Mus musculus Fbxl4 (F-box/LRR-repeat protein 4)

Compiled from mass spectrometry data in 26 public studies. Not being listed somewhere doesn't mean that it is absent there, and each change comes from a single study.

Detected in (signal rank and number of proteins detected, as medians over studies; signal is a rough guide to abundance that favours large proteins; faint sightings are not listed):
- hepatocytes [#2700 of 5500 (2 studies, 240 to 5200)]
- oocytes [#2500 of 3900 (3 studies, 500 to 3300)]
- hippocampus [#3700 of 6800 (1 study)]
- full-grown oocytes [#2900 of 4200 (1 study)]
- dentate gyrus [#3100 of 4700 (1 study)]
- cortex [#3900 of 6700 (1 study)]
- mini-oocytes [#3700 of 6000 (1 study)]
- IMG microglial cells [#4400 of 8100 (1 study)]
- hepatoma cells [#4900 of 8600 (1 study)]
- thalamus [#5100 of 8800 (1 study)]
- striatum [#5100 of 8300 (2 studies, 5000 to 5200)]
- brain [#5500 of 9400 (3 studies, 5300 to 6200)]
- dorsal root ganglion [#5600 of 8800 (2 studies, 5000 to 6200)]
- subcutaneous adipose tissue [#5800 of 8700 (1 study)]
- glomeruli [#6500 of 9700 (1 study)]
- kidney [#6700 of 11000 (1 study)]
- embryonic fibroblasts [#6300 of 9000 (1 study)]
- liver [#7100 of 11000 (1 study)]

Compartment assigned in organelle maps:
- nucleus [liver]

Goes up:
- primary CD4+ T cells from mice transduced with an empty vector | CD3/CD28 activation for 48 h vs non-stimulated, empty vector | 1.5-fold (n=4)
- oocytes isolated from mouse ovaries | postnatal day 5 vs day 2 | 1.6-fold (n=6)
- paw skin (dermis and epidermis) of C57BL/6J mice | 14-week-old vs 4-week-old females | 2.2-fold (n=4)
- subcutaneous white adipose tissue of male C57BL/6J mice | cold (5 °C) vs thermoneutral (30 °C), 3 weeks | 1.6-fold (n=5)

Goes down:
- EpCAM+ colonic epithelial cells sorted from distal colon of C57BL/6 mice | wild-type C. rodentium-attached cells (6 dpi) vs uninfected | 1.6-fold (n=3)
- EpCAM+ colonic epithelial cells sorted from distal colon of C57BL/6 mice | CRM12 C. rodentium-attached cells (6 dpi) vs uninfected | 1.4-fold (n=3)